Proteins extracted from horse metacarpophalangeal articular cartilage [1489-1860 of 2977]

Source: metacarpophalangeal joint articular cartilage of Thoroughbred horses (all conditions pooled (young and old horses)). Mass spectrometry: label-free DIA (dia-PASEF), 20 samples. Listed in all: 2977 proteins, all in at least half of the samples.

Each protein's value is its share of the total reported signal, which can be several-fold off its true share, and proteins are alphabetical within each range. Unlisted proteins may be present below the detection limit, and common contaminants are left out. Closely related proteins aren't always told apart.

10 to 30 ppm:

| Gene | Description |
| --- | --- |
| A0A5F5PTR6 | Ig-like domain-containing protein |
| AACS | Acetoacetyl-CoA synthetase |
| ABCF1 | ATP binding cassette subfamily F member 1 |
| ABI1 | Abl interactor 1 |
| ABR | Active breakpoint cluster region-related protein |
| ACTC1 | Actin, alpha cardiac muscle 1 |
| ACYP2 | Acylphosphatase-2 |
| ADAL | Adenosine deaminase like |
| ADD3 | Adducin 3 |
| ADSS2 | Adenylosuccinate synthetase isozyme 2 |
| AGK | Acylglycerol kinase, mitochondrial |
| AGL | Glycogen debranching enzyme |
| AHCYL1 | Adenosylhomocysteinase like 1 |
| ALDH3A2 | Aldehyde dehydrogenase |
| AMDHD2 | N-acetylglucosamine-6-phosphate deacetylase |
| ANGPTL4 | Angiopoietin-related protein 4 |
| ANK2 | Ankyrin 2 |
| AP2A2 | AP-2 complex subunit alpha |
| AP3B1 | AP-3 complex subunit beta |
| AP3D1 | Adaptor related protein complex 3 subunit delta 1 |
| AP3M1 | AP-3 complex subunit mu-1 |
| APEH | Acylamino-acid-releasing enzyme |
| ARFIP1 | ADP ribosylation factor interacting protein 1 |
| ATE1 | Arginyl-tRNA--protein transferase 1 |
| ATP5F1E | ATP synthase F1 subunit epsilon |
| ATP5PB | ATP synthase subunit b |
| ATP6V1E1 | V-type proton ATPase subunit E 1 |
| ATP8B2 | Phospholipid-transporting ATPase |
| B4GALNT3 | Beta-1,4-N-acetylgalactosaminyltransferase |
| BCAT2 | Branched-chain-amino-acid aminotransferase |
| BMP1 | Metalloendopeptidase |
| BMP6 | Bone morphotic protein 6 |
| BOC | BOC cell adhesion associated, onco regulated |
| BZW1 | Basic leucine zipper and W2 domains 1 |
| C11H17orf58 | Chromosome 11 C17orf58 homolog |
| C11orf68 | Chromosome 11 open reading frame 68 |
| CAMK2D | Calcium/calmodulin-dependent protein kinase type II subunit delta |
| CAPN6 | Calpain 6 |
| CAPRIN1 | Cell cycle associated protein 1 |
| CCDC124 | Coiled-coil domain containing 124 |
| CCDC93 | Coiled-coil domain-containing protein 93 |
| CCT2 | T-complex protein 1 subunit beta |
| CCT6B | Chaperonin containing TCP1 subunit 6B |
| CD47 | Leukocyte surface antigen CD47 |
| CD5L | CD5 molecule like |
| CDC42BPB | non-specific serine/threonine protein kinase |
| CDC5L | Cell division cycle 5 like |
| CHCHD3 | Coiled-coil-helix-coiled-coil-helix domain containing 3 |
| CHMP2A | Charged multivesicular body protein 2a |
| CHMP5 | Charged multivesicular body protein 5 |
| CHMP6 | Charged multivesicular body protein 6 |
| CHP1 | Calcineurin B homologous protein 1 |
| CHPF2 | Hexosyltransferase |
| CHST12 | Carbohydrate sulfotransferase |
| CHST6 | Sulfotransferase |
| CLK2 | Secretory carrier-associated membrane protein |
| CLTA | Clathrin light chain |
| COBLL1 | Cordon-bleu WH2 repeat protein like 1 |
| COL8A2 | Collagen type VIII alpha 2 chain |
| COPS5 | COP9 signalosome subunit 5 |
| COPZ1 | Coatomer subunit zeta |
| COPZ2 | Coatomer subunit zeta |
| CPVL | Carboxypeptidase vitellogenic like |
| CPXM2 | Carboxypeptidase X, M14 family member 2 |
| CRIP2 | Cysteine-rich protein 2 |
| CRK | Adapter molecule crk |
| CRLF1 | Cytokine receptor like factor 1 |
| CS | Citrate synthase |
| CSDE1 | Cold shock domain containing E1 |
| CSE1L | Exportin-2 |
| CTCF | CCCTC-binding factor |
| CTSA | Carboxypeptidase |
| CTSK | Cathepsin K |
| CUTA | CutA divalent cation tolerance homolog |
| CUTC | Copper homeostasis protein cutC homolog |
| CWF19L1 | CWF19-like protein 1 |
| CYC1 | Cytochrome c1, heme protein, mitochondrial |
| CYCS | Cytochrome c |
| CYP20A1 | Cytochrome P450 family 20 subfamily A member 1 |
| CZIB | CXXC motif containing zinc binding protein |
| DCPS | m7GpppX diphosphatase |
| DCTD | dCMP deaminase |
| DCXR | L-xylulose reductase |
| DDR2 | receptor protein-tyrosine kinase |
| DDX42 | RNA helicase |
| DIPK2A | Divergent protein kinase domain 2A |
| DKC1 | Dyskerin pseudouridine synthase 1 |
| DMAC2L | Distal membrane arm assembly component 2 like |
| DNPH1 | 2'-deoxynucleoside 5'-phosphate N-hydrolase 1 |
| DPT | Dermatopontin |
| DR1 | Protein Dr1 |
| DYNC1H1 | Dynein cytoplasmic 1 heavy chain 1 |
| ECH1 | Enoyl-CoA hydratase 1 |
| EEF1E1 | Eukaryotic translation elongation factor 1 epsilon 1 |
| EFHD1 | EF-hand domain family member D1 |
| EFTUD2 | 116 kDa U5 small nuclear ribonucleoprotein component |
| EIF1B | Eukaryotic translation initiation factor 1B |
| EIF3E | Eukaryotic translation initiation factor 3 subunit E |
| EIF3M | Eukaryotic translation initiation factor 3 subunit M |
| EIF4E | Eukaryotic translation initiation factor 4E |
| EIF4G1 | Eukaryotic translation initiation factor 4 gamma 1 |
| EIF5A2 | Eukaryotic translation initiation factor 5A |
| EIF6 | Eukaryotic translation initiation factor 6 |
| ELOB | Elongin B |
| ELOC | Elongin-C |
| EMD | Emerin |
| ENSA | Alpha-endosulfine |
| EPM2AIP1 | EPM2A interacting protein 1 |
| EPS8 | Epidermal growth factor receptor pathway substrate 8 |
| ERGIC1 | Endoplasmic reticulum-Golgi intermediate compartment protein |
| ERLIN2 | Erlin-2 |
| EWSR1 | EWS RNA binding protein 1 |
| EXOSC4 | Exosome component 4 |
| FABP5 | Fatty acid-binding protein 5 |
| FAHD1 | Acylpyruvase FAHD1, mitochondrial |
| FAM114A1 | Family with sequence similarity 114 member A1 |
| FAM120A | Family with sequence similarity 120A |
| FAM169A | Family with sequence similarity 169 member A |
| FAM180A | Family with sequence similarity 180 member A |
| FAM3C | Protein FAM3C |
| FAM98B | Family with sequence similarity 98 member B |
| FARSA | Phenylalanine--tRNA ligase alpha subunit |
| FBXL8 | F-box and leucine rich repeat protein 8 |
| FBXO30 | F-box protein 30 |
| FBXO7 | F-box protein 7 |
| FGFR3 | Fibroblast growth factor receptor |
| FIP1L1 | Pre-mRNA 3'-end-processing factor FIP1 |
| FKBP11 | peptidylprolyl isomerase |
| FKBP7 | peptidylprolyl isomerase |
| FLNC | Filamin C |
| FRG1 | FSHD region 1 |
| G3BP1 | G3BP stress granule assembly factor 1 |
| GANAB | Glucosidase II alpha subunit |
| GBA1 | Glucosylceramidase |
| GDF10 | Bone morphogenetic protein 3 |
| GMPS | GMP synthase (glutamine-hydrolyzing) |
| GNA12 | G protein subunit alpha 12 |
| GNAI3 | Guanine nucleotide-binding protein G(i) subunit alpha-3 |
| GNL3 | Guanine nucleotide-binding protein-like 3 |
| GNPNAT1 | Glucosamine 6-phosphate N-acetyltransferase |
| GOPC | Golgi associated PDZ and coiled-coil motif containing |
| GPHN | Gephyrin |
| GSPT2 | G1 to S phase transition 2 |
| HARS1 | Histidine--tRNA ligase, cytoplasmic |
| HCFC1 | Host cell factor C1 |
| HDHD2 | Haloacid dehalogenase-like hydrolase domain-containing protein 2 |
| HGS | Hepatocyte growth factor-regulated tyrosine kinase substrate |
| HINT2 | Histidine triad nucleotide binding protein 2 |
| HOOK3 | Hook microtubule tethering protein 3 |
| HSD17B11 | Estradiol 17-beta-dehydrogenase 11 |
| HSD17B8 | Hydroxysteroid 17-beta dehydrogenase 8 |
| HUWE1 | HECT-type E3 ubiquitin transferase |
| IAH1 | Isoamyl acetate-hydrolyzing esterase 1 homolog |
| IARS1 | isoleucine--tRNA ligase |
| INHCA | Serotransferrin |
| IPO5 | Importin 5 |
| ITPA | Inosine triphosphate pyrophosphatase |
| JUP | Junction plakoglobin |
| KIF13B | Kinesin family member 13B |
| KIF5B | Kinesin-like protein |
| KPNB1 | Karyopherin subunit beta 1 |
| KTN1 | Kinectin 1 |
| L3HYPDH | trans-L-3-hydroxyproline dehydratase |
| LANCL2 | LanC like glutathione S-transferase 2 |
| LMAN1 | Lectin, mannose binding 1 |
| LOC100054696 | DnaJ homolog subfamily A member 1 |
| LOC100061656 | Alpha-2-macroglobulin |
| LOC100071548 | C-C motif chemokine |
| LOC100630171 | C-C motif chemokine |
| LOC111772174 | Uncharacterized protein |
| LOC111772179 | MICOS complex subunit |
| LRPAP1 | LDL receptor related protein associated protein 1 |
| LYPLA2 | palmitoyl-protein hydrolase |
| LZIC | Leucine zipper and CTNNBIP1 domain containing |
| MAN2B1 | Alpha-mannosidase |
| MAP2K1 | Dual specificity mitogen-activated protein kinase kinase 1 |
| MAP2K2 | Dual specificity mitogen-activated protein kinase kinase 2 |
| MAPK1 | Mitogen-activated protein kinase |
| METAP2 | Methionine aminopeptidase 2 |
| MFAP5 | Microfibril associated protein 5 |
| MGST3 | Microsomal glutathione S-transferase 3 |
| MLEC | Malectin |
| MLH3 | MutL homolog 3 |
| MMP2 | 72 kDa type IV collagenase |
| MOB1B | MOB kinase activator 1B |
| MSI2 | Musashi RNA binding protein 2 |
| MTA1 | Metastasis associated 1 |
| MTHFS | 5-formyltetrahydrofolate cyclo-ligase |
| MTPN | Myotrophin |
| MTURN | Maturin |
| MYH10 | Myosin heavy chain 10 |
| MYO1F | Myosin IF |
| NAA50 | N-alpha-acetyltransferase 50 |
| NAE1 | NEDD8-activating enzyme E1 regulatory subunit |
| NAPG | Gamma-soluble NSF attachment protein |
| NAXD | ATP-dependent (S)-NAD(P)H-hydrate dehydratase |
| NDP | Norrin cystine knot growth factor NDP |
| NDUFB10 | NADH dehydrogenase [ubiquinone] 1 beta subcomplex subunit 10 |
| NENF | Neudesin neurotrophic factor |
| NFKB2 | Nuclear factor kappa B subunit 2 |
| NIT1 | Nitrilase 1 |
| NOP56 | Nucleolar protein 56 |
| NPNT | Nephronectin |
| NPTN | Neuroplastin |
| NPW | Neuropeptide W |
| NUB1 | Negative regulator of ubiquitin like proteins 1 |
| NUCB2 | Nucleobindin 2 |
| NUCKS1 | Nuclear casein kinase and cyclin dependent kinase substrate 1 |
| NUP58 | Nucleoporin 58 |
| OLFML3 | Olfactomedin like 3 |
| OTUB1 | ubiquitinyl hydrolase 1 |
| OXSR1 | Serine/threonine-protein kinase OSR1 |
| P3H4 | Prolyl 3-hydroxylase family member 4 (inactive) |
| PAK2 | non-specific serine/threonine protein kinase |
| PARVA | Parvin alpha |
| PCYOX1 | Prenylcysteine oxidase 1 |
| PDE12 | Phosphodiesterase 12 |
| PDLIM4 | PDZ and LIM domain 4 |
| PFAS | phosphoribosylformylglycinamidine synthase |
| PFDN6 | Prefoldin subunit 6 |
| PFN2 | Profilin |
| PGM3 | Phosphoacetylglucosamine mutase |
| PGP | Glycerol-3-phosphate phosphatase |
| PGRMC2 | Progesterone receptor membrane component 2 |
| PI4KA | UBC core domain-containing protein |
| PITPNB | Phosphatidylinositol transfer protein beta isoform |
| PKN2 | protein kinase C |
| PLBD1 | Phospholipase B-like |
| PLBD2 | Phospholipase B-like |
| PLEKHF1 | Pleckstrin homology and FYVE domain containing 1 |
| PLXDC2 | Plexin domain containing 2 |
| POLE3 | DNA polymerase epsilon subunit 3 |
| PON1 | Paraoxonase |
| PPA1 | Inorganic pyrophosphatase |
| PPID | peptidylprolyl isomerase |
| PPP1CA | Serine/threonine-protein phosphatase |
| PPP1R3D | Protein phosphatase 1 regulatory subunit |
| PPP2R2A | Serine/threonine-protein phosphatase 2A 55 kDa regulatory subunit B |
| PPP2R5D | Serine/threonine-protein phosphatase 2A 56 kDa regulatory subunit |
| PPP3R1 | Protein phosphatase 3 regulatory subunit B, alpha |
| PPP5C | Serine/threonine-protein phosphatase |
| PREP | Prolyl endopeptidase |
| PRKAG1 | 5'-AMP-activated protein kinase subunit gamma-1 |
| PRKCD | Protein kinase C delta type |
| PRPF3 | U4/U6 small nuclear ribonucleoprotein Prp3 |
| PRPF31 | U4/U6 small nuclear ribonucleoprotein Prp31 |
| PRPF40A | Pre-mRNA processing factor 40 homolog A |
| PRPSAP2 | Phosphoribosyl pyrophosphate synthase-associated protein 2 |
| PRSS23 | Serine protease 23 |
| PSMD12 | Proteasome 26S subunit, non-ATPase 12 |
| PSMD3 | Proteasome 26S subunit, non-ATPase 3 |
| PSMG1 | Proteasome assembly chaperone 1 |
| PSMG3 | Proteasome assembly chaperone 3 |
| PTBP2 | Polypyrimidine tract binding protein 2 |
| PTGR1 | Prostaglandin reductase 1 |
| PTMA | Prothymosin alpha |
| PTP4A2 | Protein tyrosine phosphatase 4A2 |
| PTPMT1 | Protein tyrosine phosphatase mitochondrial 1 |
| PTPN11 | Tyrosine-protein phosphatase non-receptor type |
| PTPRA | Receptor-type tyrosine-protein phosphatase alpha |
| PTRH2 | peptidyl-tRNA hydrolase |
| PTTG1IP | PTTG1 interacting protein |
| PURB | Purine rich element binding protein B |
| QKI | KH domain-containing RNA-binding protein QKI |
| QTRT1 | Queuine tRNA-ribosyltransferase catalytic subunit 1 |
| RAB10 | Ras-related protein Rab-10 |
| RAB11FIP5 | RAB11 family interacting protein 5 |
| RAB23 | RAB23, member RAS onco family |
| RAB5B | RAB5B, member RAS onco family |
| RAB5C | RAB5C, member RAS onco family |
| RAP2B | Ras-related protein Rap-2 |
| RBM14 | RNA binding motif protein 14 |
| RBPJ | Recombination signal binding protein for immunoglobulin kappa J region |
| RECQL | ATP-dependent DNA helicase |
| RELA | RELA proto-onco, NF-kB subunit |
| RERG | small monomeric GTPase |
| RNF114 | RING-type E3 ubiquitin transferase |
| RNPEP | Arginyl aminopeptidase |
| ROCK2 | Rho-associated protein kinase 2 |
| RPRD1B | Regulation of nuclear pre-mRNA domain-containing protein |
| RSL1D1 | Ribosomal L1 domain containing 1 |
| RTRAF | RNA transcription, translation and transport factor protein |
| S100A9 | Protein S100-A9 |
| SAE1 | SUMO1 activating enzyme subunit 1 |
| SAFB | Scaffold attachment factor B |
| SAMM50 | SAMM50 sorting and assembly machinery component |
| SAP18 | Histone deacetylase complex subunit SAP18 |
| SART1 | Spliceosome associated factor 1, recruiter of U4/U6.U5 tri-snRNP |
| SCYL1 | N-terminal kinase-like protein |
| SDHA | Succinate dehydrogenase [ubiquinone] flavoprotein subunit, mitochondrial |
| SDK2 | Sidekick cell adhesion molecule 2 |
| SEC11A | Signal peptidase complex catalytic subunit SEC11 |
| SEC14L2 | SEC14 like lipid binding 2 |
| SEC61A1 | Protein transport protein Sec61 subunit alpha isoform 1 |
| SEC62 | Translocation protein SEC62 |
| SEPTIN10 | Septin-10 |
| SEPTIN11 | Septin |
| SEPTIN9 | Septin 9 |
| SERPINB8 | Serpin family B member 8 |
| SETD7 | Histone-lysine N-methyltransferase SETD7 |
| SF1 | Splicing factor 1 |
| SF3B1 | Splicing factor 3b subunit 1 |
| SFXN3 | Sidoreflexin |
| SGTA | Small glutamine rich tetratricopeptide repeat co-chaperone alpha |
| SHMT1 | Serine hydroxymethyltransferase |
| SLC1A5 | Amino acid transporter |
| SLC25A24 | Solute carrier family 25 member 24 |
| SLC35B2 | Adenosine 3'-phospho 5'-phosphosulfate transporter 1 |
| SLC44A1 | Choline transporter-like protein |
| SLK | non-specific serine/threonine protein kinase |
| SMC3 | Structural maintenance of chromosomes protein |
| SNED1 | Sushi, nidogen and EGF like domains 1 |
| SNF8 | Vacuolar-sorting protein SNF8 |
| SNRPB2 | Small nuclear ribonucleoprotein polypeptide B2 |
| SNRPC | U1 small nuclear ribonucleoprotein C |
| SNX12 | Sorting nexin 12 |
| SNX17 | Sorting nexin-17 |
| SORBS3 | Sorbin and SH3 domain containing 3 |
| SPAG9 | Sperm associated antigen 9 |
| SPARC | SPARC |
| SPCS3 | Signal peptidase complex subunit 3 |
| SPIN1 | Spindlin 1 |
| SPTAN1 | Spectrin alpha, non-erythrocytic 1 |
| SREK1 | Splicing regulatory glutamic acid and lysine rich protein 1 |
| SRP68 | Signal recognition particle subunit SRP68 |
| SRP9 | Signal recognition particle 9 |
| SRPRA | SRP receptor subunit alpha |
| SRPRB | Signal recognition particle receptor subunit beta |
| SRSF10 | Serine and arginine rich splicing factor 10 |
| SRSF5 | Serine and arginine rich splicing factor 5 |
| STAT5A | Signal transducer and activator of transcription |
| STEAP3 | STEAP3 metalloreductase |
| STK3 | Serine/threonine-protein kinase 3 |
| STRAP | Serine-threonine kinase receptor-associated protein |
| STX5 | Syntaxin 5 |
| SULF2 | Extracellular sulfatase |
| SUN2 | Sad1 and UNC84 domain containing 2 |
| SUPT16H | FACT complex subunit |
| TARDBP | TAR DNA-binding protein 43 |
| TARS3 | threonine--tRNA ligase |
| TBL2 | Transducin beta like 2 |
| TCAF2 | Peptidase M60 domain-containing protein |
| TCERG1 | Transcription elongation regulator 1 |
| TECR | very-long-chain enoyl-CoA reductase |
| TGFB1 | Transforming growth factor beta-1 proprotein |
| THUMPD3 | THUMP domain containing 3 |
| TM9SF2 | Transmembrane 9 superfamily member |
| TM9SF4 | Transmembrane 9 superfamily member |
| TMEM263 | Transmembrane protein 263 |
| TMX1 | Thioredoxin related transmembrane protein 1 |
| TNMD | Tenomodulin |
| TNN | Tenascin N |
| TNPO1 | Transportin 1 |
| TOMM70 | Translocase of outer mitochondrial membrane 70 |
| TRA2A | Transformer 2 alpha homolog |
| TRIR | Telomerase RNA component interacting RNase |
| TXNRD1 | thioredoxin-disulfide reductase |
| UBA5 | Ubiquitin-like modifier-activating enzyme 5 |
| UBTF | Upstream binding transcription factor |
| UPF1 | UPF1 RNA helicase and ATPase |
| UQCRFS1 | Cytochrome b-c1 complex subunit Rieske, mitochondrial |
| USP5 | Ubiquitin carboxyl-terminal hydrolase |
| UXS1 | UDP-glucuronic acid decarboxylase 1 |
| VAPB | VAMP associated protein B and C |
| VARS1 | Valine--tRNA ligase |
| VCAN | Versican |
| VPS4A | vesicle-fusing ATPase |
| WASF2 | Wiskott-Aldrich syndrome protein family member |
| WDR13 | WD repeat domain 13 |
| WDR5 | WD repeat domain 5 |
| YBX3 | Y-box binding protein 3 |
| ZC3HAV1 | Zinc finger CCCH-type containing, antiviral 1 |